**SAUSA300_1303, YozC, Staphylococcus aureus**

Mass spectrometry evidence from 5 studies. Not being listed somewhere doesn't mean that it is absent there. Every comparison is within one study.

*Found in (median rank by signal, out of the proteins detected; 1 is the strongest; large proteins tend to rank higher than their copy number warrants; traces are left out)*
• cultured cells | no. 520 of 1400 (5 studies, 40 to 900)

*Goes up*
• secreted proteins from Staphylococcus aureus USA300 LAC cultures grown in TSB; 6 h vs 3 h of growth: 1.6-fold (n=4)
• Staphylococcus aureus JE2 (MRSA) cultures grown on agar; growth in milk vs growth on bovine serum: 1.5-fold (n=5)

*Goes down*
• Staphylococcus aureus USA300 Lac (JE2) cells; 6 µM L15 (5 h) vs DMSO: 2.8-fold (n=4)
• cells of Staphylococcus aureus USA300 LAC grown in TSB; 6 h vs 3 h of growth: 1.6-fold (n=4)
• cells of Staphylococcus aureus USA300 LAC grown in TSB; 16 h vs 3 h of growth: 1.9-fold (n=4)
• Staphylococcus aureus USA300 JE2 cultures in BHI broth; cefazolin (16 µg/mL) vs untreated: 2-fold (n=3)
• Staphylococcus aureus JE2 (MRSA) cultures grown on agar; growth on bovine serum vs growth on BHI: 13-fold (n=5)
• Staphylococcus aureus JE2 (MRSA) cultures grown on agar; growth in milk vs growth on BHI: 9-fold (n=5)